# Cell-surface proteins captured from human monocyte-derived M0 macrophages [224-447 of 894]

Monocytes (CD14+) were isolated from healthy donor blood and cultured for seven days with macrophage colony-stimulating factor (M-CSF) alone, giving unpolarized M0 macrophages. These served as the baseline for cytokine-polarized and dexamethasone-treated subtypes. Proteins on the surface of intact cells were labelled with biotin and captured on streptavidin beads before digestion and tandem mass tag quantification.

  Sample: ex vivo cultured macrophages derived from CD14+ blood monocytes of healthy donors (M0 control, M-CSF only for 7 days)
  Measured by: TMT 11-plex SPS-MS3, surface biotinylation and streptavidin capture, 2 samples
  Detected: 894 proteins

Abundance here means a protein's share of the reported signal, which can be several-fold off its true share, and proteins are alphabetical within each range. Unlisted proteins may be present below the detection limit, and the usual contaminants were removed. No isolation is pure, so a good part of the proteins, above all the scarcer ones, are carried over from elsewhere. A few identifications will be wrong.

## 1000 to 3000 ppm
  ALDH3B1, Aldehyde dehydrogenase family 3 member B1 [P43353]
  FAM120A, Constitutive coactivator of PPAR-gamma-like protein 1 [Q9NZB2]
  MTCH2, Mitochondrial carrier homolog 2 [Q9Y6C9]
  PTPRJ, Receptor-type tyrosine-protein phosphatase eta [Q12913]
  RPL23A, Large ribosomal subunit protein uL23 [P62750]

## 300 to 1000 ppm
  A0A140VJK2, Glycerol-3-phosphate dehydrogenase
  A0A140VJT8, Ribonuclease inhibitor
  A0A140VK65, Vacuolar proton pump subunit B
  A0A2R8Y7X9, GLOBIN domain-containing protein
  A0A384MTI6, Vesicle-fusing ATPase
  A0A384N5Z8, Epididymis secretory sperm binding protein
  A0A494C0J7, TGc domain-containing protein
  A8K486, Peptidyl-prolyl cis-trans isomerase
  A8K4W2, ATP synthase F(0) complex subunit B1, mitochondrial
  A8K4Z4, 60S acidic ribosomal protein P0
  A8K5N5, cDNA FLJ78142, highly similar to Homo sapiens transglutaminase 1 (K polypeptide epidermal type I, protein-glutamine-gamma-glutamyltransferase), mRNA
  A8K7Q1, Nucleobindin-1
  A8K872, cDNA FLJ77849, highly similar to Homo sapiens keratin, hair, basic, 6 (monilethrix) (KRTHB6), mRNA
  A8K9A4, cDNA FLJ75154, highly similar to Homo sapiens heterogeneous nuclear ribonucleoprotein C (C1/C2), mRNA
  ABCC1, Multidrug resistance-associated protein 1 [P33527]
  ABCD1, ATP-binding cassette sub-family D member 1 [P33897]
  ACIN1, Apoptotic chromatin condensation inducer in the nucleus [Q9UKV3]
  ACTR3, ARP3 actin-related protein 3 homolog (Yeast), isoform CRA_a [A0A024RAI1]
  ADAM17, Disintegrin and metalloproteinase domain-containing protein 17 [P78536]
  AHCY, Adenosylhomocysteinase [P23526]
  ALDH3A2, Aldehyde dehydrogenase [A0A5F9ZHN9]
  ANXA4, Annexin A4 [P09525]
  AP2M1, AP-2 complex subunit mu [E9PFW3]
  APMAP, Adipocyte plasma membrane-associated protein [Q9HDC9]
  ARPC2, Actin-related protein 2/3 complex subunit 2 [O15144]
  ARPC4-TTLL3, Actin-related protein 2/3 complex subunit 4 [F8WCF6]
  ATP2B1, Plasma membrane calcium-transporting ATPase 1 [P20020]
  ATP5F1C, ATP synthase F(1) complex subunit gamma, mitochondrial [P36542]
  ATP6V1H, V-type proton ATPase subunit H [A0A024R7U9]
  B2R5I8, cDNA, FLJ92490, highly similar to Homo sapiens RAB32, member RAS oncogene family (RAB32), mRNA
  B2R5M8, Isocitrate dehydrogenase
  B2R657, Annexin
  B2R6S2, cDNA, FLJ93084, highly similar to Homo sapiens mannose-6-phosphate receptor (cation dependent) (M6PR), mRNA
  B2R7U4, Heme oxygenase
  B2R888, Monocyte differentiation antigen CD14
  B2R8R5, cDNA, FLJ94025, highly similar to Homo sapiens tripartite motif-containing 28 (TRIM28), mRNA
  B2R983, Glutathione-dependent dehydroascorbate reductase
  B2RAH2, Sodium/hydrogen exchanger
  B2RDI5, Calcium-activated neutral proteinase 1
  B3KML1, Sorting nexin-2
  B3KXY9, Hexokinase
  B3KY04, cDNA FLJ46506 fis, clone THYMU3030752, highly similar to BTB/POZ domain-containing protein KCTD12
  B4DEA8, cDNA FLJ56425, highly similar to Very-long-chain specific acyl-CoAdehydrogenase, mitochondrial
  B4DL07, cDNA FLJ53353, highly similar to ATP-binding cassette sub-family D member 3
  B4DMN1, cDNA FLJ61136, highly similar to Ras-related protein Rab-11A
  B4DQD2, cDNA FLJ52935, highly similar to CMRF35-like-molecule 1
  B4DQY2, MICOS complex subunit MIC60
  B4DWA6, F-actin-capping protein subunit beta
  B7Z3U1, cDNA FLJ53798, highly similar to Long-chain fatty acid transport protein 1
  B7Z5J8, cDNA FLJ56136, highly similar to Solute carrier family 2, facilitated glucosetransporter member 14
  B7Z6L9, V-type proton ATPase subunit
  BCLAF1, Bcl-2-associated transcription factor 1 [Q9NYF8]
  C3AR1, C3a anaphylatoxin chemotactic receptor [Q16581]
  CD36, Glycoprotein IIIb [A4D1B1]
  CD63, CD63 antigen [P08962]
  CHCHD3, MICOS complex subunit MIC19 [C9JRZ6]
  CHP, Calcium binding protein P22, isoform CRA_a [A0A024R9M9]
  CLEC5A, C-type lectin domain family 5 member A [Q9NY25]
  CLIC1, Chloride intracellular channel protein 1 [O00299]
  CLTA, Clathrin light chain A [P09496]
  CST6, Cystatin-M [Q15828]
  CTSC, Dipeptidyl peptidase 1 [P53634]
  DDOST, Dolichyl-diphosphooligosaccharide--protein glycosyltransferase 48 kDa subunit [A0A024RAD5]
  DDX5, DEAD box protein 5 [J3KTA4]
  DHX9, ATP-dependent RNA helicase A [Q08211]
  DKFZp667O1614, Solute carrier family 25 (Mitochondrial deoxynucleotide carrier), member 19, isoform CRA_a [Q5JPC1]
  DMKN, Dermokine [Q6E0U4]
  DRIP4, Dopamine receptor interacting protein 4 [Q4W4Y1]
  DYNC1H1, Cytoplasmic dynein 1 heavy chain 1 [Q14204]
  EFHD2, EF-hand domain family, member D2, isoform CRA_a [A0A024QZ77]
  F4ZW66, NF110b
  FABP5, Fatty acid-binding protein 5 [Q01469]
  FAM49B, Family with sequence similarity 49, member B, isoform CRA_a [A0A024R9G4]
  FCGR1A, High affinity immunoglobulin gamma Fc receptor I [P12314]
  FCGR3A, Fc of IgG low affinity IIIa receptor isoform 1 [A0A1W2PQB1]
  FN1, Fibronectin [P02751]
  FTL, Ferritin [A0A384MDR3]
  GBP1, Guanylate-binding protein 1 [P32455]
  GPX1, Glutathione peroxidase 1 [P07203]
  GRAMD4, GRAM domain-containing protein 4 [Q6IC98]
  GRN, Progranulin [P28799]
  GSDMA, Gasdermin-A [Q96QA5]
  H1-10, Histone H1.10 [Q92522]
  H1-2, Histone H1.2 [P16403]
  H2AC20, Histone H2A type 2-C [Q16777]
  H2BC26, Histone H2B type 3-B [Q8N257]
  hCG_39762, HCG39762, isoform CRA_c [A0A024R4Y2]
  HCLS1, Hematopoietic lineage cell-specific protein [P14317]
  HEL-S-68p, Phosphoglycerate kinase [V9HWF4]
  HLA-DPA1, HLA class II histocompatibility antigen, DP alpha 1 chain [P20036]
  HLA-DQB1, HLA class II histocompatibility antigen, DQ beta 1 chain [P01920]
  HMGN2, Non-histone chromosomal protein HMG-17 [P05204]
  HNRNPA3, Heterogeneous nuclear ribonucleoprotein A3 [P51991]
  HNRNPH1, Heterogeneous nuclear ribonucleoprotein H [G8JLB6]
  HNRPA1, Helix-destabilizing protein [A0A024RAZ7]
  HP1BP3, Heterochromatin protein 1-binding protein 3 [Q5SSJ5]
  HSD17B11, Estradiol 17-beta-dehydrogenase 11 [Q8NBQ5]
  HSD17B12, Hydroxysteroid (17-beta) dehydrogenase 12, isoform CRA_a [D3DR22]
  HSD17B4, Epididymis secretory sperm binding protein [A0A0S2Z4J1]
  HSP90AB1, Heat shock protein 90kDa alpha (Cytosolic), class B member 1, isoform CRA_a [A0A024RD80]
  HSPB1, Heat shock protein beta-1 [P04792]
  HVCN1, Hydrogen voltage-gated channel 1 [D2KFF9]
  I1SRC5, UBE2L3/KRAS fusion protein
  ICAM1, Intercellular adhesion molecule 1 [Q5NKV8]
  ILF2, Interleukin enhancer-binding factor 2 [Q12905]
  IQGAP2, IQ motif containing GTPase activating protein 2, isoform CRA_b [A0A024RAJ8]
  KHSRP, Far upstream element-binding protein 2 [A0A087WTP3]
  LACTB, Serine beta-lactamase-like protein LACTB, mitochondrial [P83111]
  LAIR1, Leukocyte-associated immunoglobulin-like receptor 1 [A0A0G2JLV7]
  LAMP1, Lysosomal-associated membrane protein 1, isoform CRA_a [A0A024RDY3]
  LAP3, Cytosol aminopeptidase [P28838]
  LBR, 3-beta-hydroxysterol Delta (14)-reductase [A0A024R3R5]
  LGALS9, Galectin [A0A024QZ55]
  LILRB2, Leukocyte immunoglobulin-like receptor subfamily B member 2 [A0A0G2JPH5]
  LILRB3, Leukocyte immunoglobulin-like receptor subfamily B member 3 [A0A0G2JMZ3]
  LMAN2, Epididymis secretory sperm binding protein [A0A384NPY7]
  LPXN, Leupaxin [O60711]
  LRP1, Prolow-density lipoprotein receptor-related protein 1 [Q07954]
  LRRC25, Leucine-rich repeat-containing protein 25 [Q8N386]
  LRRC59, Leucine-rich repeat-containing protein 59 [Q96AG4]
  LRRFIP1, Leucine-rich repeat flightless-interacting protein 1 [Q32MZ4]
  MATR3, Matrin-3 [A8MXP9]
  MBOAT7, Membrane-bound acylglycerophosphatidylinositol O-acyltransferase MBOAT7 [Q96N66]
  MCCC1, Methylcrotonoyl-CoA carboxylase 1 isoform 1 [A0A0S2Z693]
  MCCC2, Methylcrotonoyl-CoA carboxylase beta chain, mitochondrial [Q9HCC0]
  MNDA, Epididymis secretory sperm binding protein [Q5VUU6]
  MOGS, Mannosyl-oligosaccharide glucosidase [Q13724]
  MPO, Myeloperoxidase [P05164]
  MPP1, 55 kDa erythrocyte membrane protein [Q00013]
  MRC1L1, Mannose receptor, C type 1-like 1 [B9EJA8]
  MTDH, Metadherin, isoform CRA_a [A0A024R9D2]
  MYO5A, Unconventional myosin-Va [F8W6H6]
  NCEH1, Neutral cholesterol ester hydrolase 1 [A0A0A0MTJ9]
  NME1, Nucleoside diphosphate kinase A [P15531]
  NONO, Non-POU domain containing octamer-binding isoform 1 [A0A0S2Z4Z9]
  NRP2, Neuropilin-2 [O60462]
  NUMA1, Nuclear mitotic apparatus protein 1, isoform CRA_a [A0A024R5M9]
  P2RX7, P2X purinoceptor [C6KE32]
  PCCB, Propionyl-CoA carboxylase beta chain, mitochondrial [E7EX59]
  PEX11B, Peroxisomal biogenesis factor 11B, isoform CRA_a [A0A024R4E7]
  PHB1, Prohibitin 1 [P35232]
  PHB2, Prohibitin-2 [Q99623]
  PILRA, Paired immunoglobulin-like type 2 receptor alpha [Q9UKJ1]
  PKP1, Plakophilin-1 [Q13835]
  PLD3, Phospholipase D family, member 3, isoform CRA_b [A0A024R0Q4]
  PLXNA1, Plexin-A1 [Q9UIW2]
  PNPLA6, Patatin-like phospholipase domain-containing protein 6 [Q8IY17]
  PRKDC, DNA-dependent protein kinase catalytic subunit [P78527]
  PRPF8, Pre-mRNA-processing-splicing factor 8 [Q6P2Q9]
  PTGFRN, Prostaglandin F2 receptor negative regulator [Q9P2B2]
  Q59EA2, Coronin
  Q59EP1, Annexin
  Q59GF1, Anion exchange protein
  Q59GY2, 60S ribosomal protein L4
  Q59HE3, Calpain inhibitor
  Q8WVX7, 40S ribosomal protein S19
  Q9HBB3, 60S ribosomal protein L6
  RAB13, RAB13 protein [Q504R6]
  RAB14, Ras-related protein Rab-14 [P61106]
  RAB18, Ras-related protein Rab-18 [Q9NP72]
  RAB2, RAB2, member RAS oncogene family, isoform CRA_a [A0A024R7V6]
  RAB8B, Ras-related protein Rab-8B [Q92930]
  RAC2, Ras-related C3 botulinum toxin substrate 2 (Rho family, small GTP binding protein Rac2), isoform CRA_a [A0A024R1P2]
  RAP1B, Ras-related protein Rap-1b [P61224]
  RBMX, RNA-binding motif protein, X chromosome [P38159]
  RNF213, E3 ubiquitin-protein ligase RNF213 [A0A0A0MTC1]
  RPL12, Large ribosomal subunit protein uL11 [P30050]
  RPL28, 60S ribosomal protein L28 [H0YKD8]
  RPL29, 60S ribosomal protein L29 [A0A3B3ITT5]
  RPL7, Ribosomal protein L7, isoform CRA_a [A0A024R814]
  RPLP2, Large ribosomal subunit protein P2 [P05387]
  RPS14, Small ribosomal subunit protein uS11 [P62263]
  RPS20, Small ribosomal subunit protein uS10 [P60866]
  RPS26, 40S ribosomal protein S26 [A0A024RB14]
  RPS27L, 40S ribosomal protein S27 [H0YMV8]
  RPS4Y1, Small ribosomal subunit protein eS4, Y isoform 1 [P22090]
  RSL1D1, Ribosomal L1 domain-containing protein 1 [O76021]
  S100A10, Calpactin I light chain [D3DV26]
  S100A6, Protein S100-A6 [P06703]
  SCARB2, Lysosome membrane protein 2 [A0A1W2PRS1]
  SEC22B, Vesicle-trafficking protein SEC22b [O75396]
  SEC61A1, Protein transport protein Sec61 subunit alpha isoform 1 [B4DR61]
  SF3A1, Splicing factor 3a, subunit 1, 120kDa, isoform CRA_a [A0A024R1K8]
  SGPL1, Sphingosine-1-phosphate lyase 1 [O95470]
  SHINC3, SHINC3 [A6QKW0]
  SIGLEC1, Sialoadhesin [Q9BZZ2]
  SIGLEC7, Sialic acid-binding Ig-like lectin 7 [Q9Y286]
  SIGLEC9, Sialic acid-binding Ig-like lectin 9 [Q9Y336]
  SLC12A7, Solute carrier family 12 member 7 [A0A0G2JNW7]
  SLC16A1, Monocarboxylate transporter 1 [A0A024R0H1]
  SLC25A1, Plasma membrane citrate carrier [D9HTE9]
  SLC30A1, Proton-coupled zinc antiporter SLC30A1 [Q9Y6M5]
  SLC43A2, Large neutral amino acids transporter small subunit 4 [Q8N370]
  SLC44A1, Choline transporter-like protein 1 [Q8WWI5]
  SLC7A5, Large neutral amino acids transporter small subunit 1 [Q01650]
  SOD2, Superoxide dismutase [Mn], mitochondrial [P04179]
  SRC, Proto-oncogene tyrosine-protein kinase Src [P12931]
  STEAP3, STEAP family member 3, isoform CRA_b [A1P3F0]
  STT3A, Dolichyl-diphosphooligosaccharide--protein glycosyltransferase subunit STT3A [P46977]
  TAP1, Antigen peptide transporter 1 [A0A140T9T7]
  TCIRG1, V-type proton ATPase subunit a [A0A024R5E5]
  TCOF1, Treacle protein [E7ETY2]
  THBS1, Thrombospondin 1, isoform CRA_a [A0A024R9Q1]
  TKT, Transketolase [P29401]
  TMED2, Transmembrane emp24 domain-containing protein 2 [Q15363]
  TMED4, Transmembrane emp24 domain-containing protein 4 [Q7Z7H5]
  TMSB10, Thymosin, beta 10, isoform CRA_a [D6W5K2]
  TOR4A, Torsin-4A [Q9NXH8]
  TUBA4A, Tubulin alpha-4A chain [P68366]
  TXLNB, Taxilin beta, isoform CRA_a [H0UI60]
  UBE2NL, Putative ubiquitin-conjugating enzyme E2 N-like [Q5JXB2]
  UPP1, Uridine phosphorylase 1 [Q16831]
  UQCRC2, Cytochrome b-c1 complex subunit 2, mitochondrial [P22695]
  VASP, Vasodilator-stimulated phosphoprotein isoform 1 [A0A024R0V4]
  VSIG4, V-set and immunoglobulin domain-containing protein 4 [Q9Y279]
  WARS, Tryptophan--tRNA ligase, cytoplasmic [A0A024R6K8]
  XPO1, Exportin-1 [O14980]
  YWHAB, 14-3-3 protein beta/alpha [B5BU24]
  ZYX, Zyxin [Q15942]